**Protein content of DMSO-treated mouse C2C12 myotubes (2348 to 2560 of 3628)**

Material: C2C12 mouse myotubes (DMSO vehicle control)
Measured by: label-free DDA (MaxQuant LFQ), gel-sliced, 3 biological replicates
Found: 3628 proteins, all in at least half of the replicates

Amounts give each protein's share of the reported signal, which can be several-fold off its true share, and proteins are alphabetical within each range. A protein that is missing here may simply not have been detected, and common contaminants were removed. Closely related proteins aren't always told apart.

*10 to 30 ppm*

1110002E22Rik
Abcb6
Abhd11
Abhd12
Abhd17b
Acp2
Acsf2
Actr1b
Adprs
Agk
Ago2
Ahcyl1
Aktip
Ankrd49
Arap1
Arglu1
Arhgap22
Arhgef1
Armc1
Atp13a1
Atp1a2/Atp1a3
Atp1b1
Bcat1
Bzw1
Cacna1s
Cavin2
Ccdc134
Ccdc22
Cdc42bpb
Chordc1
Clasp1
Clint1
Col1a2
Copg2
Crtap
Ctdsp1/Ctdspl
Cttn
Cul2
Dazap1
Ddah1
Dhcr24
Diaph1
Dimt1
Dis3l2
Dkc1
Dpp7
Eef1akmt4
Efl1
Eif2b2
Eif4e2
Elac2
Enah
Exoc4
Exosc2
Fadd
Far1
Fblim1
Fbxl15
Fdft1
Fdxr
Gale
Gcdh
Gfm2
Git2
Gmppa
Gnao1
Gnl1
Golga3
Golph3
Gopc
Grtp1
Gsk3a
Gtf2i
Gtpbp1
Gtpbp8
Guk1
Hexim1
Hnrnpul1
Igbp1
Igfbp6
Ikbkg
Irs1
Ist1
Jpt2
Kif2a
Kxd1
Lactb
Lamp2
Letmd1
Luzp1
Lztfl1
Magt1
Map2k3
Mapkapk2
Mccc1
Med22
Metap1
Mia3
Mief1
Mrpl37
Mrpl39
Mtarc2
Mtnd1
Mvd
Myo10
Naa30
Ndrg3
Nfix
Nfkb2
Nhlrc2
Nptn
Nradd
Nrm
Nsun2
Nt5dc3
Ntan1
Nup160
Oxa1l
P3h1
Pacs2
Pak2/Pak3
Pdf
Pdk3
Pdlim5
Pelp1
Pigk
Pigt
Pip4k2b
Plekhg5
Pofut1
Poglut1
Polr2b
Pptc7
Prpsap1
Ptcd3
Rab43
Rabggta
Rae1
Rai14
Rars2
Rcc1
Rftn2
Rmdn3
Rock2
Rpusd3
Scamp2
Sdf2l1
Sec16a
Sel1l
Septin10
Septin5
Sgcd
Sh3pxd2b
Sirt4
Slc12a2
Slc12a4
Slc12a7
Slc16a1
Slc25a17
Slc25a32
Slc39a7
Slc7a5
Smap2
Smyd5
Snx18
Specc1l
Speg
Spg21
Sqor
Srpra
Srrm2
Ssb
Sun1
Syne1
Syne3
Taok1
Tbc1d15
Tbrg4
Tcerg1
Tgm2
Thg1l
Thumpd1
Tln2
Tmc8/Gabrg1/Gabrg2/…
Tmem165
Tmem177
Tmem214
Tmem38a
Tor1aip1
Tpr
Tpst2
Trip12
Tubg1/Tubg2
U2surp
Uba5
Ube2c
Ubqln2
Ubr1
Ubr3
Usp15
Vma22
Vps35l
Vps36
Vps37b
Vps51
Vti1a
Washc1
Washc4
Washc5
Xrn2
Yif1a
Yme1l1
Znf207